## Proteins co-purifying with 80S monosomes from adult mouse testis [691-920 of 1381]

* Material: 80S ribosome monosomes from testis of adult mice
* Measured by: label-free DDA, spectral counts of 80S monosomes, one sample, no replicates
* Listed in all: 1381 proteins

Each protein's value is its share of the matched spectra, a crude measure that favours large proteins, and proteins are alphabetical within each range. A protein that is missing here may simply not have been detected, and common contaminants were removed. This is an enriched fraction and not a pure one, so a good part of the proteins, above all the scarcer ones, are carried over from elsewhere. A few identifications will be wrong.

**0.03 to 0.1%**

| gene | protein name |
| --- | --- |
| 1700029H14Rik | RIKEN cDNA 1700029H14 gene |
| Aars1 | Alanine--tRNA ligase, cytoplasmic |
| Abcd3 | ATP-binding cassette sub-family D member 3 |
| Acad11 | Acyl-CoA dehydrogenase family member 11 |
| Acadl | Long-chain specific acyl-CoA dehydrogenase, mitochondrial |
| Acat1 | Acetyl-CoA acetyltransferase, mitochondrial |
| Aco1 | Cytoplasmic aconitate hydratase |
| Acrv1 | Acrosomal protein SP-10 |
| Acsl1 | Long-chain-fatty-acid--CoA ligase 1 |
| Actl7b | Actin-like protein 7B |
| Actr1a | Alpha-centractin |
| Adpgk | ADP-dependent glucokinase |
| Adrm1 | Proteasomal ubiquitin receptor ADRM1 |
| Agpat3 | 1-acyl-sn-glycerol-3-phosphate acyltransferase gamma |
| Aldh1l1 | Cytosolic 10-formyltetrahydrofolate dehydrogenase |
| Ankrd13a | Ankyrin repeat domain-containing protein 13A |
| Arhgef2 | Rho guanine nucleotide exchange factor 2 |
| Arl3 | ADP-ribosylation factor-like protein 3 |
| Asah1 | Acid ceramidase |
| Aspscr1 | Tether containing UBX domain for GLUT4 |
| Atad1 | Outer mitochondrial transmembrane helix translocase |
| Atp2b4 | Plasma membrane calcium-transporting ATPase 4 |
| Atp6v1e1 | V-type proton ATPase subunit E 1 |
| Bgn | Biglycan |
| Blvra | Biliverdin reductase A |
| C3 | Complement C3 |
| Calr3 | Calreticulin-3 |
| Casc3 | Protein CASC3 |
| Cbr1 | Carbonyl reductase [NADPH] 1 |
| Ccdc13 | Coiled-coil domain-containing protein 13 |
| Cdc37 | Hsp90 co-chaperone Cdc37 |
| Ces1d | Carboxylesterase 1D |
| Chmp1a | Charged multivesicular body protein 1a |
| Clic1 | Chloride intracellular channel protein 1 |
| Cltb | Clathrin light chain B |
| Cox5a | Cytochrome c oxidase subunit 5A, mitochondrial |
| Cox5b | Cytochrome c oxidase subunit 5B, mitochondrial |
| Cpne1 | Copine-1 |
| Crybg3 | Beta/gamma crystallin domain-containing protein 3 |
| Cryz | Quinone oxidoreductase |
| Csde1 | Cold shock domain-containing protein E1 |
| Csnk2a2 | Casein kinase II subunit alpha' |
| Csrp1 | Cysteine and glycine-rich protein 1 |
| Cul9 | Cullin-9 |
| Cyb5a | Cytochrome b5 |
| Cyp51a1 | Lanosterol 14-alpha demethylase |
| Cyrib | CYFIP-related Rac1 interactor B |
| Czib | CXXC motif containing zinc binding protein |
| Dad1 | Dolichyl-diphosphooligosaccharide--protein glycosyltransferase subunit DAD1 |
| Dazl | Deleted in azoospermia-like |
| Dcn | Decorin |
| Dctn3 | Dynactin subunit 3 |
| Ddah1 | N(G),N(G)-dimethylarginine dimethylaminohydrolase 1 |
| Ddx46 | Probable ATP-dependent RNA helicase DDX46 |
| Decr1 | 2,4-dienoyl-CoA reductase [(3E)-enoyl-CoA-producing], mitochondrial |
| Dhrs1 | Dehydrogenase/reductase SDR family member 1 |
| Dhrs4 | Dehydrogenase/reductase SDR family member 4 |
| Dhrs7b | Dehydrogenase/reductase SDR family member 7B |
| Dhx29 | ATP-dependent RNA helicase DHX29 |
| Dlst | Dihydrolipoyllysine-residue succinyltransferase component of 2-oxoglutarate dehydrogenase complex, mitochondrial |
| Dnaaf1 | Dynein axonemal assembly factor 1 |
| Dnajc21 | DnaJ homolog subfamily C member 21 |
| Dnajc7 | DnaJ homolog subfamily C member 7 |
| Dnali1 | Axonemal dynein light intermediate polypeptide 1 |
| Dnm1l | Dynamin-1-like protein |
| Dut | Deoxyuridine 5'-triphosphate nucleotidohydrolase |
| Dynll1 | Dynein light chain 1, cytoplasmic |
| Eef1e1 | Eukaryotic translation elongation factor 1 epsilon-1 |
| Ehd1 | EH domain-containing protein 1 |
| Elapor1 | Endosome/lysosome-associated apoptosis and autophagy regulator 1 |
| Emc2 | ER membrane protein complex subunit 2 |
| Entpd2 | Ectonucleoside triphosphate diphosphohydrolase 2 |
| Epb41l3 | Band 4.1-like protein 3 |
| Esd | S-formylglutathione hydrolase |
| Etf1 | Eukaryotic peptide chain release factor subunit 1 |
| Etfdh | Electron transfer flavoprotein-ubiquinone oxidoreductase, mitochondrial |
| Fbl | rRNA 2'-O-methyltransferase fibrillarin |
| Fga | Fibrinogen alpha chain |
| Fgb | Fibrinogen beta chain |
| Fhl4 | LIM zinc-binding domain-containing protein |
| Fubp1 | Far upstream element-binding protein 1 |
| Fyttd1 | UAP56-interacting factor |
| Gcn1 | Stalled ribosome sensor GCN1 |
| Glod4 | Glyoxalase domain-containing protein 4 |
| Glrx3 | Glutaredoxin-3 |
| Gm50092 | Predicted gene, 50092 |
| Gnas | Guanine nucleotide-binding protein G(s) subunit alpha isoforms XLas |
| Got2 | Aspartate aminotransferase, mitochondrial |
| Gsr | Glutathione reductase, mitochondrial |
| H2bc4 | Histone H2B type 1-C/E/G |
| H4c1 | Histone H4 |
| Hacd3 | Very-long-chain (3R)-3-hydroxyacyl-CoA dehydratase 3 |
| Hdgfl1 | Hepatoma-derived growth factor |
| Hint1 | Adenosine 5'-monophosphoramidase HINT1 |
| Hnrnph1 | Heterogeneous nuclear ribonucleoprotein H |
| Hsd17b12 | Very-long-chain 3-oxoacyl-CoA reductase |
| Hsd3b1 | 3 beta-hydroxysteroid dehydrogenase/Delta 5-->4-isomerase type 1 |
| Hsd3b3 | 3 beta-hydroxysteroid dehydrogenase/Delta 5-->4-isomerase type 3 |
| Hspb1 | Heat shock protein beta-1 |
| Hspbp1 | Hsp70-binding protein 1 |
| Htatsf1 | 17S U2 SnRNP complex component HTATSF1 |
| Iars1 | Isoleucine--tRNA ligase, cytoplasmic |
| Idh3a | Isocitrate dehydrogenase [NAD] subunit alpha, mitochondrial |
| Ifrd1 | Interferon-related developmental regulator 1 |
| Ift122 | Intraflagellar transport protein 122 homolog |
| Impdh2 | Inosine-5'-monophosphate dehydrogenase 2 |
| Irgc | Interferon-inducible GTPase 5 |
| Itgb1 | Integrin beta-1 |
| Ivd | Isovaleryl-CoA dehydrogenase, mitochondrial |
| Lamp1 | Lysosome-associated membrane glycoprotein 1 |
| Lamp2 | Lysosome-associated membrane glycoprotein 2 |
| Lancl2 | LanC-like protein 2 |
| Larp4 | La-related protein 4 |
| Lasp1 | LIM and SH3 domain protein 1 |
| Lman1 | Protein ERGIC-53 |
| Lmnb1 | Lamin-B1 |
| Lpcat3 | Lysophospholipid acyltransferase 5 |
| Lrrc46 | Leucine-rich repeat-containing protein 46 |
| Lypd10 | Ly6/PLAUR domain containing 10 |
| Magoh | Protein mago nashi homolog |
| Mapre1 | Microtubule-associated protein RP/EB family member 1 |
| Meig1 | Meiosis-expressed gene 1 protein |
| Mtch2 | Mitochondrial carrier homolog 2 |
| Myl12b | Myosin regulatory light chain 12B |
| Naca | Nascent polypeptide-associated complex subunit alpha |
| Nae1 | NEDD8-activating enzyme E1 regulatory subunit |
| Nap1l4 | Nucleosome assembly protein 1-like 4 |
| Nbas | Neuroblastoma amplified sequence |
| Nmes1 | Normal mucosa of esophagus-specific gene 1 protein |
| Nop16 | Nucleolar protein 16 |
| Nploc4 | Nuclear protein localization protein 4 homolog |
| Nup210l | Nuclear pore membrane glycoprotein 210-like |
| Nupr2 | Nuclear protein 2 |
| Pabpn1 | Polyadenylate-binding protein 2 |
| Pafah1b3 | Platelet-activating factor acetylhydrolase IB subunit alpha1 |
| Pbk | Lymphokine-activated killer T-cell-originated protein kinase |
| Pcbp2 | Poly(rC)-binding protein 2 |
| Pdcd6 | Programmed cell death protein 6 |
| Pgls | 6-phosphogluconolactonase |
| Pgm1 | Phosphoglucomutase-1 |
| Pgm3 | Phosphoacetylglucosamine mutase |
| Pigs | GPI-anchor transamidase component PIGS |
| Piwil2 | Piwi-like protein 2 |
| Pla2g6 | 85/88 kDa calcium-independent phospholipase A2 |
| Plrg1 | Pleiotropic regulator 1 |
| Pnn | Pinin |
| Ppp1ca | Serine/threonine-protein phosphatase PP1-alpha catalytic subunit |
| Ppp1r2 | Protein phosphatase inhibitor 2 |
| Ppp2cb | Serine/threonine-protein phosphatase 2A catalytic subunit beta isoform |
| Ppp2r1b | Serine/threonine-protein phosphatase 2A 65 kDa regulatory subunit A beta isoform |
| Prdx3 | Thioredoxin-dependent peroxide reductase, mitochondrial |
| Prpf19 | Pre-mRNA-processing factor 19 |
| Prpf8 | Pre-mRNA-processing-splicing factor 8 |
| Prss37 | Probable inactive serine protease 37 |
| Psap | Prosaposin |
| Psma2 | Proteasome subunit alpha type-2 |
| Psma7 | Proteasome subunit alpha type-7 |
| Psma8 | Proteasome subunit alpha type-8 |
| Psmb4 | Proteasome subunit beta type-4 |
| Psmd14 | 26S proteasome non-ATPase regulatory subunit 14 |
| Psmd7 | 26S proteasome non-ATPase regulatory subunit 7 |
| Psmd8 | 26S proteasome non-ATPase regulatory subunit 8 |
| Ptma | Prothymosin alpha |
| Puf60 | Poly(U)-binding-splicing factor PUF60 |
| Purb | Transcriptional regulator protein Pur-beta |
| Pym1 | Partner of Y14 and mago |
| Qdpr | Dihydropteridine reductase |
| Rab10 | Ras-related protein Rab-10 |
| Rab4b | Ras-related protein Rab-4B |
| Rab5c | Ras-related protein Rab-5C |
| Rac1 | Ras-related C3 botulinum toxin substrate 1 |
| Rad23b | UV excision repair protein RAD23 homolog B |
| Rbbp4 | Histone-binding protein RBBP4 |
| Rbm31y | RNA binding motif 31, Y-linked |
| Rnpep | Aminopeptidase B |
| Sacm1l | Phosphatidylinositol-3-phosphatase SAC1 |
| Sars1 | Serine--tRNA ligase, cytoplasmic |
| Scfd2 | Sec1 family domain-containing protein 2 |
| Sec62 | Translocation protein SEC62 |
| Sec63 | Translocation protein SEC63 homolog |
| Sel1l | Protein sel-1 homolog 1 |
| Selenbp1 | Methanethiol oxidase |
| Sf3b1 | Splicing factor 3B subunit 1 |
| Sh3glb1 | Endophilin-B1 |
| Skp1 | S-phase kinase-associated protein 1 |
| Snrpb | Small nuclear ribonucleoprotein-associated protein B |
| Snrpd2 | Small nuclear ribonucleoprotein Sm D2 |
| Snx3 | Sorting nexin-3 |
| Sort1 | Sortilin |
| Spaca9 | Sperm acrosome-associated protein 9 |
| Spata33 | Spermatogenesis-associated protein 33 |
| Srp14 | Signal recognition particle 14 kDa protein |
| Srsf4 | Serine/arginine-rich splicing factor 4 |
| Srsf5 | Serine/arginine-rich splicing factor 5 |
| Srsf6 | Serine/arginine-rich splicing factor 6 |
| Ssna1 | Microtubule nucleation factor SSNA1 |
| Strap | Serine-threonine kinase receptor-associated protein |
| Stub1 | E3 ubiquitin-protein ligase CHIP |
| Suclg1 | Succinate--CoA ligase [ADP/GDP-forming] subunit alpha, mitochondrial |
| Supt5h | Transcription elongation factor SPT5 |
| Tdrd6 | Tudor domain-containing protein 6 |
| Tfg | TFG protein |
| Thrap3 | Thyroid hormone receptor-associated protein 3 |
| Tktl2 | Transketolase-like protein 2 |
| Tmed10 | Transmembrane emp24 domain-containing protein 10 |
| Tmx1 | Thioredoxin-related transmembrane protein 1 |
| Tom1 | Target of Myb1 membrane trafficking protein |
| Tomm70 | Mitochondrial import receptor subunit TOM70 |
| Trmt1l | tRNA (guanine(27)-N(2))-dimethyltransferase |
| Tsnax | Translin-associated protein X |
| Ttc21b | Tetratricopeptide repeat protein 21B |
| Tubb5 | Tubulin beta-5 chain |
| Ube2m | NEDD8-conjugating enzyme Ubc12 |
| Ube2n | Ubiquitin-conjugating enzyme E2 N |
| Ube2v2 | Ubiquitin-conjugating enzyme E2 variant 2 |
| Ubxn1 | UBX domain-containing protein 1 |
| Uchl3 | Ubiquitin carboxyl-terminal hydrolase isozyme L3 |
| Ufd1 | Ubiquitin recognition factor in ER-associated degradation protein 1 |
| Ugp2 | UTP--glucose-1-phosphate uridylyltransferase |
| Usp14 | Ubiquitin carboxyl-terminal hydrolase 14 |
| Usp4 | Ubiquitin carboxyl-terminal hydrolase 4 |
| Vamp2 | Vesicle-associated membrane protein 2 |
| Vapb | Vesicle-associated membrane protein-associated protein B |
| Vdac1 | Non-selective voltage-gated ion channel VDAC1 |
| Xpo1 | Exportin-1 |
| Ythdc2 | 3'-5' RNA helicase YTHDC2 |
| Ywhag | 14-3-3 protein gamma |
| Znf326 | DBIRD complex subunit ZNF326 |
| Znf593 | Zinc finger protein 593 |
| Znrd2 | Protein ZNRD2 |